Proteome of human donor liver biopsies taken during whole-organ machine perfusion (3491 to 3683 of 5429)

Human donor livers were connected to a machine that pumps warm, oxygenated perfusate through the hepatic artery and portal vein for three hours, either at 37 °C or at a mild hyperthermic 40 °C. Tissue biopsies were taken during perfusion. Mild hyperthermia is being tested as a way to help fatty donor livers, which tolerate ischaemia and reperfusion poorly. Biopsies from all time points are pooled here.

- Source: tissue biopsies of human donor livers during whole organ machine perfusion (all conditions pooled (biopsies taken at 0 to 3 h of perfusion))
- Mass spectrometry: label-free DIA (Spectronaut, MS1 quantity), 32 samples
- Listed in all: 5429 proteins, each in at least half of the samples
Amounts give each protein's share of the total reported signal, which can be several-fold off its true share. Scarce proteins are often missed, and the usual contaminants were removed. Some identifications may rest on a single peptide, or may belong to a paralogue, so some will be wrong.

3491. ECE1, Endothelin-converting enzyme 1 [11 ppm]
3492. ABLIM1, Actin-binding LIM protein 1 [11 ppm]
3493. SF3B2, Splicing factor 3B subunit 2 [11 ppm]
3494. PLCG2, 1-phosphatidylinositol 4,5-bisphosphate phosphodiesterase gamma-2 [11 ppm]
3495. SLC66A3, Solute carrier family 66 member 3 [11 ppm]
3496. CDK5, Cyclin-dependent kinase 5 [11 ppm]
3497. ERBIN, Erbin [11 ppm]
3498. MCU, Calcium uniporter protein, mitochondrial [11 ppm]
3499. MFN1, Mitofusin-1 [11 ppm]
3500. ASCC2, Activating signal cointegrator 1 complex subunit 2 [11 ppm]
3501. IL16, Pro-interleukin-16 [11 ppm]
3502. ATP5PF, ATP synthase peripheral stalk subunit F6, mitochondrial [11 ppm]
3503. ABHD5, 1-acylglycerol-3-phosphate O-acyltransferase ABHD5 [11 ppm]
3504. CCDC172, Coiled-coil domain-containing protein 172 [11 ppm, found in 31 of 32]
3505. WDR45B, WD repeat domain phosphoinositide-interacting protein 3 [11 ppm]
3506. ANXA9, Annexin A9 [11 ppm]
3507. PAPSS1, Bifunctional 3'-phosphoadenosine 5'-phosphosulfate synthase 1 [11 ppm]
3508. TIMM17B, Mitochondrial import inner membrane translocase subunit Tim17-B [11 ppm, found in 31 of 32]
3509. PEX16, Peroxisomal membrane protein PEX16 [11 ppm]
3510. COPG2, Coatomer subunit gamma-2 [11 ppm]
3511. MRPL47, Large ribosomal subunit protein uL29m [11 ppm]
3512. CIAO2A, Cytosolic iron-sulfur assembly component 2A [11 ppm]
3513. PLA2G15, Lysosomal phospholipase A and acyltransferase [11 ppm]
3514. FAM151A, Protein FAM151A [11 ppm]
3515. THOC3, THO complex subunit 3 [11 ppm]
3516. DNAJC1, DnaJ homolog subfamily C member 1 [11 ppm]
3517. ANKRD44, Serine/threonine-protein phosphatase 6 regulatory ankyrin repeat subunit B [11 ppm]
3518. SLC38A7, Sodium-coupled neutral amino acid transporter 7 [11 ppm]
3519. AQP11, Aquaporin-11 [11 ppm]
3520. GOLT1B, Vesicle transport protein GOT1B [11 ppm]
3521. NLRX1, NLR family member X1 [11 ppm]
3522. MINDY1, Ubiquitin carboxyl-terminal hydrolase MINDY-1 [11 ppm]
3523. CEMIP2, Cell surface hyaluronidase CEMIP2 [11 ppm]
3524. MAPK9, Mitogen-activated protein kinase 9 [11 ppm]
3525. SON, Protein SON [11 ppm]
3526. MTPAP, Poly(A) RNA polymerase, mitochondrial [11 ppm]
3527. TRAM2, Translocating chain-associated membrane protein 2 [11 ppm, found in 30 of 32]
3528. ITPA, Inosine triphosphate pyrophosphatase [11 ppm]
3529. GIMAP8, GTPase IMAP family member 8 [11 ppm]
3530. TBC1D5, TBC1 domain family member 5 [11 ppm, found in 31 of 32]
3531. DSG3, Desmoglein-3 [11 ppm]
3532. STUB1, E3 ubiquitin-protein ligase CHIP [11 ppm]
3533. SUMO1, Small ubiquitin-related modifier 1 [11 ppm]
3534. CNN2, Calponin-2 [11 ppm]
3535. DDX24, ATP-dependent RNA helicase DDX24 [11 ppm]
3536. CYB561, Transmembrane ascorbate-dependent reductase CYB561 [11 ppm, found in 28 of 32]
3537. EXOC8, Exocyst complex component 8 [11 ppm]
3538. PLOD2, Procollagen-lysine,2-oxoglutarate 5-dioxygenase 2 [11 ppm]
3539. CMTR2, Cap-specific mRNA (nucleoside-2'-O-)-methyltransferase 2 [11 ppm, found in 17 of 32]
3540. HPR, Haptoglobin-related protein [11 ppm, found in 31 of 32]
3541. TMEM238, Transmembrane protein 238 [11 ppm]
3542. TMEM87A, Transmembrane protein 87A [11 ppm]
3543. EXOC2, Exocyst complex component 2 [11 ppm]
3544. PTPRF, Receptor-type tyrosine-protein phosphatase F [11 ppm]
3545. XPOT, Exportin-T [11 ppm]
3546. GPAT4, Glycerol-3-phosphate acyltransferase 4 [11 ppm, found in 27 of 32]
3547. GCK, Hexokinase-4 [11 ppm, found in 31 of 32]
3548. MAEA, E3 ubiquitin-protein transferase MAEA [11 ppm]
3549. EXOSC6, Exosome complex component MTR3 [11 ppm]
3550. SERPINA11, Serpin A11 [11 ppm, found in 28 of 32]
3551. ANAPC1, Anaphase-promoting complex subunit 1 [11 ppm]
3552. OSBPL8, Oxysterol-binding protein-related protein 8 [11 ppm]
3553. NUP35, Nucleoporin NUP35 [11 ppm]
3554. EXOC4, Exocyst complex component 4 [11 ppm]
3555. C11orf68, UPF0696 protein C11orf68 [11 ppm]
3556. IAH1, Isoamyl acetate-hydrolyzing esterase 1 homolog [11 ppm]
3557. WASHC4, WASH complex subunit 4 [11 ppm]
3558. LILRB5, Leukocyte immunoglobulin-like receptor subfamily B member 5 [11 ppm, found in 31 of 32]
3559. DNAAF5, Dynein axonemal assembly factor 5 [11 ppm, found in 31 of 32]
3560. IK, Protein Red [11 ppm]
3561. THUMPD3, tRNA (guanine(6)-N(2))-methyltransferase THUMP3 [11 ppm]
3562. MLST8, Target of rapamycin complex subunit LST8 [11 ppm]
3563. PTPN23, Tyrosine-protein phosphatase non-receptor type 23 [11 ppm]
3564. TMEM220, Transmembrane protein 220 [11 ppm, found in 18 of 32]
3565. RBBP4, Histone-binding protein RBBP4 [11 ppm]
3566. RND1, Rho-related GTP-binding protein Rho6 [11 ppm, found in 24 of 32]
3567. NIT1, Deaminated glutathione amidase [11 ppm]
3568. HLA-DRA, HLA class II histocompatibility antigen, DR alpha chain [11 ppm]
3569. GRTP1, Growth hormone-regulated TBC protein 1 [11 ppm, found in 29 of 32]
3570. SLC22A7, Solute carrier family 22 member 7 [11 ppm]
3571. EXOC3, Exocyst complex component 3 [11 ppm]
3572. VPS4A, Vacuolar protein sorting-associated protein 4A [11 ppm]
3573. SERBP1, SERPINE1 mRNA-binding protein 1 [11 ppm]
3574. TTC9C, Tetratricopeptide repeat protein 9C [11 ppm]
3575. DDX39A, ATP-dependent RNA helicase DDX39A [11 ppm]
3576. SMARCA2, SWI/SNF-related matrix-associated actin-dependent regulator of chromatin subfamily A member 2 [11 ppm]
3577. LAMTOR1, Ragulator complex protein LAMTOR1 [11 ppm, found in 27 of 32]
3578. DUOX2, Dual oxidase 2 [11 ppm, found in 19 of 32]
3579. POLR2A, DNA-directed RNA polymerase II subunit RPB1 [11 ppm]
3580. SYNGR1, Synaptogyrin-1 [11 ppm, found in 27 of 32]
3581. DHX29, ATP-dependent RNA helicase DHX29 [11 ppm]
3582. PEX11A, Peroxisomal membrane protein 11A [11 ppm]
3583. PDLIM2, PDZ and LIM domain protein 2 [11 ppm]
3584. RHBDD1, Rhomboid-related protein 4 [11 ppm]
3585. ESPL1, Separin [11 ppm, found in 29 of 32]
3586. TMEM63A, Mechanosensitive cation channel TMEM63A [11 ppm]
3587. FKBP9, Peptidyl-prolyl cis-trans isomerase FKBP9 [11 ppm]
3588. DAP3, Small ribosomal subunit protein mS29 [11 ppm]
3589. CUL4B, Cullin-4B [11 ppm]
3590. EPS15, Epidermal growth factor receptor substrate 15 [11 ppm]
3591. SELENOS, Selenoprotein S [11 ppm]
3592. COL1A1, Collagen alpha-1(I) chain [11 ppm]
3593. ITCH, E3 ubiquitin-protein ligase Itchy homolog [11 ppm]
3594. CYP2C18, Cytochrome P450 2C18 [11 ppm]
3595. SUPT16H, FACT complex subunit SPT16 [10 ppm]
3596. SLC39A11, Zinc transporter ZIP11 [10 ppm]
3597. ATM, Serine-protein kinase ATM [10 ppm]
3598. LZTFL1, Leucine zipper transcription factor-like protein 1 [10 ppm]
3599. OARD1, ADP-ribose glycohydrolase OARD1 [10 ppm]
3600. FXR2, RNA-binding protein FXR2 [10 ppm]
3601. KYAT1, Kynurenine--oxoglutarate transaminase 1 [10 ppm]
3602. MRPL16, Large ribosomal subunit protein uL16m [10 ppm, found in 31 of 32]
3603. NCK1, SH2/SH3 adapter protein NCK1 [10 ppm]
3604. PISD, Phosphatidylserine decarboxylase proenzyme, mitochondrial [10 ppm]
3605. THOC6, THO complex subunit 6 [10 ppm]
3606. UTP4, U3 small nucleolar RNA-associated protein 4 homolog [10 ppm]
3607. ZC3H18, Zinc finger CCCH domain-containing protein 18 [10 ppm]
3608. PHLDB2, Pleckstrin homology-like domain family B member 2 [10 ppm]
3609. PPWD1, Peptidylprolyl isomerase domain and WD repeat-containing protein 1 [10 ppm, found in 30 of 32]
3610. ABCF3, ATP-binding cassette sub-family F member 3 [10 ppm]
3611. CGNL1, Cingulin-like protein 1 [10 ppm]
3612. TRNT1, CCA tRNA nucleotidyltransferase 1, mitochondrial [10 ppm]
3613. MOCS1, Molybdenum cofactor biosynthesis protein 1 [10 ppm]
3614. NUCB1, Nucleobindin-1 [10 ppm]
3615. MRPL2, Large ribosomal subunit protein uL2m [10 ppm, found in 29 of 32]
3616. SELENOT, Thioredoxin reductase-like selenoprotein T [10 ppm]
3617. NOS3, Nitric oxide synthase 3 [10 ppm]
3618. IGLC2/IGLC3, Immunoglobulin lambda constant 2 [10 ppm]
3619. SNAP23, Synaptosomal-associated protein 23 [10 ppm]
3620. VPS13D, Intermembrane lipid transfer protein VPS13D [10 ppm]
3621. MRPS18A, Large ribosomal subunit protein mL66 [10 ppm, found in 31 of 32]
3622. AFG1L, AFG1-like ATPase [10 ppm]
3623. COG1, Conserved oligomeric Golgi complex subunit 1 [10 ppm]
3624. GLMP, Glycosylated lysosomal membrane protein [10 ppm]
3625. ALG10, Dol-P-Glc:Glc(2)Man(9)GlcNAc(2)-PP-Dol alpha-1,2-glucosyltransferase [10 ppm]
3626. ANO6, Anoctamin-6 [10 ppm]
3627. GFER, FAD-linked sulfhydryl oxidase ALR [10 ppm]
3628. GBP4, Guanylate-binding protein 4 [10 ppm]
3629. SLC35D1, Nucleotide sugar transporter SLC35D1 [10 ppm]
3630. SOWAHC, Ankyrin repeat domain-containing protein SOWAHC [10 ppm]
3631. HAX1, HCLS1-associated protein X-1 [10 ppm]
3632. WASL, Actin nucleation-promoting factor WASL [10 ppm]
3633. AGRN, Agrin [10 ppm]
3634. EMILIN1, EMILIN-1 [10 ppm]
3635. SLC27A1, Long-chain fatty acid transport protein 1 [10 ppm]
3636. DBH, Dopamine beta-hydroxylase [10 ppm]
3637. KIAA0319L, Dyslexia-associated protein KIAA0319-like protein [10 ppm]
3638. PITHD1, PITH domain-containing protein 1 [10 ppm]
3639. UPP1, Uridine phosphorylase 1 [10 ppm]
3640. C7, Complement component C7 [10 ppm]
3641. GBA2, Non-lysosomal glucosylceramidase [10 ppm]
3642. TCERG1, Transcription elongation regulator 1 [10 ppm]
3643. CHMP4A, Charged multivesicular body protein 4a [10 ppm]
3644. VARS2, Valine--tRNA ligase, mitochondrial [10 ppm]
3645. ATRN, Attractin [10 ppm]
3646. VBP1, Prefoldin subunit 3 [10 ppm]
3647. SNRPE, Small nuclear ribonucleoprotein E [10 ppm]
3648. PPAT, Amidophosphoribosyltransferase [10 ppm]
3649. ARHGEF12, Rho guanine nucleotide exchange factor 12 [10 ppm]
3650. CENPV, Centromere protein V [10 ppm]
3651. PTMS, Parathymosin [10 ppm]
3652. MRPL14, Large ribosomal subunit protein uL14m [10 ppm]
3653. ATP1B3, Sodium/potassium-transporting ATPase subunit beta-3 [10 ppm]
3654. IGFBP1, Insulin-like growth factor-binding protein 1 [9.9 ppm, found in 22 of 32]
3655. SIPA1, Signal-induced proliferation-associated protein 1 [9.9 ppm]
3656. QTRT1, Queuine tRNA-ribosyltransferase catalytic subunit 1 [9.9 ppm, found in 31 of 32]
3657. PTRH1, Peptidyl-tRNA hydrolase [9.9 ppm]
3658. FAAH, Fatty-acid amide hydrolase 1 [9.9 ppm, found in 31 of 32]
3659. RAD21, Double-strand-break repair protein rad21 homolog [9.9 ppm]
3660. WBP2, WW domain-binding protein 2 [9.9 ppm]
3661. LONP2, Lon protease homolog 2, peroxisomal [9.9 ppm]
3662. KANK2, KN motif and ankyrin repeat domain-containing protein 2 [9.9 ppm]
3663. CCDC6, Coiled-coil domain-containing protein 6 [9.8 ppm]
3664. PLEKHF2, Pleckstrin homology domain-containing family F member 2 [9.8 ppm]
3665. SPRYD7, SPRY domain-containing protein 7 [9.8 ppm]
3666. HERC2, E3 ubiquitin-protein ligase HERC2 [9.8 ppm, found in 31 of 32]
3667. RAB3GAP1, Rab3 GTPase-activating protein catalytic subunit [9.8 ppm]
3668. PEX5, Peroxisomal targeting signal 1 receptor [9.8 ppm]
3669. RNF14, E3 ubiquitin-protein ligase RNF14 [9.8 ppm, found in 30 of 32]
3670. CXADR, Coxsackievirus and adenovirus receptor [9.8 ppm]
3671. NDUFAF5, Arginine-hydroxylase NDUFAF5, mitochondrial [9.8 ppm, found in 31 of 32]
3672. TIMM29, Mitochondrial import inner membrane translocase subunit Tim29 [9.8 ppm]
3673. TUBB3, Tubulin beta-3 chain [9.8 ppm]
3674. MRPL28, Large ribosomal subunit protein bL28m [9.8 ppm, found in 31 of 32]
3675. GTF2B, Transcription initiation factor IIB [9.8 ppm]
3676. FARS2, Phenylalanine--tRNA ligase, mitochondrial [9.8 ppm]
3677. MACROH2A2, Core histone macro-H2A.2 [9.8 ppm]
3678. COG4, Conserved oligomeric Golgi complex subunit 4 [9.8 ppm]
3679. TEX10, Testis-expressed protein 10 [9.8 ppm]
3680. UBXN6, UBX domain-containing protein 6 [9.8 ppm]
3681. STX7, Syntaxin-7 [9.7 ppm]
3682. PDE2A, cGMP-dependent 3',5'-cyclic phosphodiesterase [9.7 ppm]
3683. SPTA1, Spectrin alpha chain, erythrocytic 1 [9.7 ppm]